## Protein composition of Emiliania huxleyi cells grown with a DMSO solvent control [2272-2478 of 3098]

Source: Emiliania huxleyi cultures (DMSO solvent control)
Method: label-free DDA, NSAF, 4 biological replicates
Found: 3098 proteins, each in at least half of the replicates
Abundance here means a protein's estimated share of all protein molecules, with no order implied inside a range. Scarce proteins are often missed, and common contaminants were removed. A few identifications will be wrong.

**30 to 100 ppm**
gene	protein_name
A0A0D3IWL3	Peptidase A1 domain-containing protein
A0A0D3J2I0	AAA+ ATPase domain-containing protein
A0A0D3JPZ1	Plastid lipid-associated protein/fibrillin conserved domain-containing protein
A0A0D3K0S9	FAD/NAD(P)-binding domain-containing protein
ALDH12	Putative aldehyde dehydrogenase
ARG1	Arginase
CHS1	3-ketoacyl-CoA synthase
EMIHUDRAFT_101569	Uncharacterized protein
EMIHUDRAFT_102836	AB hydrolase-1 domain-containing protein
EMIHUDRAFT_103787	Uncharacterized protein
EMIHUDRAFT_105413	Glyceraldehyde-3-phosphate dehydrogenase
EMIHUDRAFT_105639	Plastid lipid-associated protein/fibrillin conserved domain-containing protein
EMIHUDRAFT_106365	TFIIF beta subunit HTH domain-containing protein
EMIHUDRAFT_107905	ATPase F1/V1/A1 complex alpha/beta subunit nucleotide-binding domain-containing protein
EMIHUDRAFT_108180	Saposin B-type domain-containing protein
EMIHUDRAFT_110965	Putative ABC transporter
EMIHUDRAFT_111791	Pyrroline-5-carboxylate reductase catalytic N-terminal domain-containing protein
EMIHUDRAFT_113063	Aminotransferase class I/classII large domain-containing protein
EMIHUDRAFT_114810	Uncharacterized protein
EMIHUDRAFT_115270	5-hmdU DNA kinase helical domain-containing protein
EMIHUDRAFT_116049	Uncharacterized protein
EMIHUDRAFT_119779	DUF6816 domain-containing protein
EMIHUDRAFT_125138	DNA2/NAM7 helicase helicase domain-containing protein
EMIHUDRAFT_196550	AMP-dependent synthetase/ligase domain-containing protein
EMIHUDRAFT_197736	DNA-directed RNA polymerase RpoA/D/Rpb3-type domain-containing protein
EMIHUDRAFT_198142	Uncharacterized protein
EMIHUDRAFT_198577	NAD(P)-binding domain-containing protein
EMIHUDRAFT_198946	Phytanoyl-CoA dioxygenase
EMIHUDRAFT_199379	Enhancer of rudimentary
EMIHUDRAFT_199689	Hcy-binding domain-containing protein
EMIHUDRAFT_200155	Prefoldin subunit 1
EMIHUDRAFT_201263	UAS domain-containing protein
EMIHUDRAFT_202564	Transmembrane protein
EMIHUDRAFT_203187	Uncharacterized protein
EMIHUDRAFT_204372	Uncharacterized protein
EMIHUDRAFT_212511	G-patch domain-containing protein
EMIHUDRAFT_213655	fumarylacetoacetase
EMIHUDRAFT_213735	Plastid lipid-associated protein/fibrillin conserved domain-containing protein
EMIHUDRAFT_215870	Protein kinase domain-containing protein
EMIHUDRAFT_216310	Uncharacterized protein
EMIHUDRAFT_219446	Uncharacterized protein
EMIHUDRAFT_221658	L-type lectin-like domain-containing protein
EMIHUDRAFT_222253	ABC1 atypical kinase-like domain-containing protein
EMIHUDRAFT_222283	glutaminase
EMIHUDRAFT_222979	Uncharacterized protein
EMIHUDRAFT_224594	VOC domain-containing protein
EMIHUDRAFT_225177	Spt4/RpoE2 zinc finger domain-containing protein
EMIHUDRAFT_226543	Uncharacterized protein
EMIHUDRAFT_227754	Adaptor protein ClpS core domain-containing protein
EMIHUDRAFT_232006	Serine/threonine specific protein phosphatases domain-containing protein
EMIHUDRAFT_232388	Stress-response A/B barrel domain-containing protein
EMIHUDRAFT_235597	Heme-binding protein
EMIHUDRAFT_236409	Fe-S cluster assembly protein DRE2
EMIHUDRAFT_236440	Regulator of chromosome condensation
EMIHUDRAFT_239089	Uncharacterized protein
EMIHUDRAFT_239119	Uncharacterized protein
EMIHUDRAFT_241880	NTF2 domain-containing protein
EMIHUDRAFT_242148	Uncharacterized protein
EMIHUDRAFT_243546	Uncharacterized protein
EMIHUDRAFT_245564	Parahox neighbor
EMIHUDRAFT_252231	Uncharacterized protein
EMIHUDRAFT_253740	Uncharacterized protein
EMIHUDRAFT_308275	Uncharacterized protein
EMIHUDRAFT_313572	K Homology domain-containing protein
EMIHUDRAFT_317418	Uncharacterized protein
EMIHUDRAFT_317489	NAD-dependent epimerase/dehydratase domain-containing protein
EMIHUDRAFT_349830	ABC1 atypical kinase-like domain-containing protein
EMIHUDRAFT_349998	Uncharacterized protein
EMIHUDRAFT_351041	Histidine biosynthesis HisG C-terminal domain-containing protein
EMIHUDRAFT_355058	Peptidase C1A papain C-terminal domain-containing protein
EMIHUDRAFT_355706	Uncharacterized protein
EMIHUDRAFT_356827	Uncharacterized protein
EMIHUDRAFT_358023	RRM domain-containing protein
EMIHUDRAFT_359285	GST N-terminal domain-containing protein
EMIHUDRAFT_365420	Protein kinase domain-containing protein
EMIHUDRAFT_374437	Roadblock/LAMTOR2 domain-containing protein
EMIHUDRAFT_413817	Protein ENHANCED DISEASE RESISTANCE 2 C-terminal domain-containing protein
EMIHUDRAFT_414247	Uncharacterized protein
EMIHUDRAFT_414254	Cell differentiation protein rcd1
EMIHUDRAFT_414809	glutamine--tRNA ligase
EMIHUDRAFT_415365	UBA domain-containing protein
EMIHUDRAFT_416208	50S ribosomal protein L17
EMIHUDRAFT_419956	Cysteine--tRNA ligase
EMIHUDRAFT_42019	Cleavage stimulation factor 50 kDa subunit
EMIHUDRAFT_420512	Uncharacterized protein
EMIHUDRAFT_420773	Clp1 C-terminal domain-containing protein
EMIHUDRAFT_421357	Cation/H+ exchanger domain-containing protein
EMIHUDRAFT_422976	Serine hydroxymethyltransferase
EMIHUDRAFT_425734	Pentapeptide repeat-containing protein
EMIHUDRAFT_425780	Ubiquitin-activating enzyme E1 C-terminal domain-containing protein
EMIHUDRAFT_427008	Putative ABC transporter
EMIHUDRAFT_428161	Uncharacterized protein
EMIHUDRAFT_428171	Uncharacterized protein
EMIHUDRAFT_428286	Glutathione peroxidase
EMIHUDRAFT_430429	CobW C-terminal domain-containing protein
EMIHUDRAFT_430969	WD40 repeat-containing protein SMU1
EMIHUDRAFT_431222	Putative ABC transporter
EMIHUDRAFT_432628	CRAL-TRIO domain-containing protein
EMIHUDRAFT_433801	Family 3 O-methyltransferase
EMIHUDRAFT_433987	SP-RING-type domain-containing protein
EMIHUDRAFT_434233	Uncharacterized protein
EMIHUDRAFT_434622	Pentacotripeptide-repeat region of PRORP domain-containing protein
EMIHUDRAFT_435744	Uncharacterized protein
EMIHUDRAFT_437163	Peptidase C1A papain C-terminal domain-containing protein
EMIHUDRAFT_437944	FAD-binding PCMH-type domain-containing protein
EMIHUDRAFT_438850	NECAP PHear domain-containing protein
EMIHUDRAFT_439101	AAA+ ATPase domain-containing protein
EMIHUDRAFT_439170	Immune mapped protein 2 N-terminal domain-containing protein
EMIHUDRAFT_439203	DUF1995 domain-containing protein
EMIHUDRAFT_439394	Uncharacterized protein
EMIHUDRAFT_439489	Uncharacterized protein
EMIHUDRAFT_439568	Uncharacterized protein
EMIHUDRAFT_440256	Coenzyme Q-binding protein COQ10 START domain-containing protein
EMIHUDRAFT_440358	CHK kinase-like domain-containing protein
EMIHUDRAFT_440689	AB hydrolase-1 domain-containing protein
EMIHUDRAFT_442085	Methyltransferase type 11 domain-containing protein
EMIHUDRAFT_442120	Uncharacterized protein
EMIHUDRAFT_442307	UDP-galactopyranose mutase C-terminal domain-containing protein
EMIHUDRAFT_443568	Hepatocellular carcinoma-associated antigen 59-domain-containing protein
EMIHUDRAFT_443654	Peptidylprolyl isomerase
EMIHUDRAFT_443691	Uncharacterized protein
EMIHUDRAFT_444124	NAD(P)-binding domain-containing protein
EMIHUDRAFT_445944	VWFA domain-containing protein
EMIHUDRAFT_447017	Phosphoenolpyruvate carboxylase
EMIHUDRAFT_447446	Malate dehydrogenase
EMIHUDRAFT_447450	Nuclear migration protein nudC
EMIHUDRAFT_448717	Sulfotransferase domain-containing protein
EMIHUDRAFT_449309	Uncharacterized protein
EMIHUDRAFT_450004	Uncharacterized protein
EMIHUDRAFT_450253	TM2 domain-containing protein
EMIHUDRAFT_450438	PX domain-containing protein
EMIHUDRAFT_450463	Uncharacterized protein
EMIHUDRAFT_450487	Acyl-CoA oxidase/dehydrogenase middle domain-containing protein
EMIHUDRAFT_451418	ADP,ATP carrier protein
EMIHUDRAFT_451704	Sugar phosphate transporter domain-containing protein
EMIHUDRAFT_452759	Putative ferrochelatase
EMIHUDRAFT_452817	Uncharacterized protein
EMIHUDRAFT_453259	Uncharacterized protein
EMIHUDRAFT_453310	non-specific serine/threonine protein kinase
EMIHUDRAFT_453346	THO complex subunit 1
EMIHUDRAFT_453530	NADH dehydrogenase [ubiquinone] 1 alpha subcomplex subunit 11
EMIHUDRAFT_453976	3'(2'),5'-bisphosphate nucleotidase
EMIHUDRAFT_453992	Uncharacterized protein
EMIHUDRAFT_454037	Carrier domain-containing protein
EMIHUDRAFT_454914	Plastocyanin-like domain-containing protein
EMIHUDRAFT_455860	CBS domain-containing protein
EMIHUDRAFT_456408	RRM domain-containing protein
EMIHUDRAFT_456517	Carboxypeptidase
EMIHUDRAFT_456611	Histone deacetylase complex subunit SAP30 Sin3 binding domain-containing protein
EMIHUDRAFT_456910	Carboxylic ester hydrolase
EMIHUDRAFT_457294	RNA helicase
EMIHUDRAFT_458148	ABC1 atypical kinase-like domain-containing protein
EMIHUDRAFT_458546	Putative acyl-CoA dehydrogenase
EMIHUDRAFT_459346	Mitochondrial transcription termination factor
EMIHUDRAFT_459808	Translation initiation factor eIF2B subunit epsilon
EMIHUDRAFT_459912	Regulator of microtubule dynamics protein 1
EMIHUDRAFT_460442	TFIIS central domain-containing protein
EMIHUDRAFT_461221	Uncharacterized protein
EMIHUDRAFT_462336	Uncharacterized protein
EMIHUDRAFT_462339	Uncharacterized protein
EMIHUDRAFT_462437	Ubiquinol oxidase
EMIHUDRAFT_462459	3-oxoacyl-reductase
EMIHUDRAFT_462689	Upf1 domain-containing protein
EMIHUDRAFT_462832	Poly [ADP-ribose] polymerase
EMIHUDRAFT_463185	FAD-binding domain-containing protein
EMIHUDRAFT_463753	ABC transporter
EMIHUDRAFT_464011	non-specific serine/threonine protein kinase
EMIHUDRAFT_464856	Vps53-like protein
EMIHUDRAFT_464903	Caffeoyl-CoA O-methyltransferase
EMIHUDRAFT_465210	Cation/H+ exchanger domain-containing protein
EMIHUDRAFT_465443	CCHC-type domain-containing protein
EMIHUDRAFT_465631	Polynucleotide phosphorylase/polyadenylase
EMIHUDRAFT_466663	Uncharacterized protein
EMIHUDRAFT_468953	Derlin
EMIHUDRAFT_469383	dolichyl-diphosphooligosaccharide--protein glycotransferase
EMIHUDRAFT_469450	mannitol 2-dehydrogenase
EMIHUDRAFT_469462	Beta CA
EMIHUDRAFT_469619	MIF4G-like type 2 domain-containing protein
EMIHUDRAFT_469808	GHMP kinase N-terminal domain-containing protein
EMIHUDRAFT_469914	Uncharacterized protein
EMIHUDRAFT_469967	Transcription elongation factor SPT5
EMIHUDRAFT_471310	Tyrosinase copper-binding domain-containing protein
EMIHUDRAFT_53219	Histidinol dehydrogenase
EMIHUDRAFT_53434	Ferrochelatase
EMIHUDRAFT_54282	Uncharacterized protein
EMIHUDRAFT_57276	RRM domain-containing protein
EMIHUDRAFT_59173	Multifunctional methyltransferase subunit TRM112-like protein
EMIHUDRAFT_60950	FGGY carbohydrate kinase domain-containing protein
EMIHUDRAFT_64876	V-type proton ATPase subunit a
EMIHUDRAFT_65938	Putative mitochondrial isoleucine tRNA synthetase
EMIHUDRAFT_68433	Methionyl-tRNA formyltransferase, mitochondrial
EMIHUDRAFT_70748	Sm domain-containing protein
EMIHUDRAFT_72760	Sideroflexin
EMIHUDRAFT_74541	Uncharacterized protein
EMIHUDRAFT_75480	RNA helicase
EMIHUDRAFT_95701	SAP domain-containing protein
EMIHUDRAFT_95823	Thioredoxin-like fold domain-containing protein
EMIHUDRAFT_95854	DUF1664 domain-containing protein
EMIHUDRAFT_98396	Methyltransferase type 11 domain-containing protein
EMIHUDRAFT_99665	Peptidase C1A papain C-terminal domain-containing protein
GDA1	Glutathione dehydrogenase
GTR1-1	GTR1, GTR/RAG family GTPase
NANT1	N-acylneuraminate cytidylyltransferase
PEPCK_1	Putative phosphoenolpyruvate carboxykinase
rpoB	DNA-directed RNA polymerase subunit beta
rpoC2	DNA-directed RNA polymerase subunit beta''
TK	Transketolase